== baz1a.L Bromodomain adjacent to zinc finger domain protein 1A isoform X1, Xenopus laevis [A0A1L8FAQ0] ==

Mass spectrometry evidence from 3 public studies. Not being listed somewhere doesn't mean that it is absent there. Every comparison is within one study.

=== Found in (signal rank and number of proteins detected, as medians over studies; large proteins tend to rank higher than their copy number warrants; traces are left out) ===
  oocytes  no. 2500 of 5100 (1 study)

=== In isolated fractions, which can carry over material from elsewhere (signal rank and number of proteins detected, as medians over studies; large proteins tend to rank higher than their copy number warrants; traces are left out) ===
  egg extract, chromatin  no. 110 of 840 (2 studies, 26 to 190)

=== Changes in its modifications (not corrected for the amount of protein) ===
  S1322 phosphorylation (A0A1L8FAQ0): Gwl depletion vs control antibody, at germinal vesicle breakdown, in progesterone-matured Xenopus laevis oocytes injected with HA-TRIM21 mRNA: 38× lower (n=5)
  S1322 phosphorylation (A0A1L8FAQ0): Gwl depletion vs control antibody, 4 h after germinal vesicle breakdown, in progesterone-matured Xenopus laevis oocytes injected with HA-TRIM21 mRNA: 13× lower (n=5)
  S946 phosphorylation (A0A1L8FAQ0): Gwl depletion vs control antibody, at germinal vesicle breakdown, in progesterone-matured Xenopus laevis oocytes injected with HA-TRIM21 mRNA: 15× lower (n=5)
  S946 phosphorylation (A0A1L8FAQ0): Gwl depletion vs control antibody, 4 h after germinal vesicle breakdown, in progesterone-matured Xenopus laevis oocytes injected with HA-TRIM21 mRNA: 8× lower (n=5)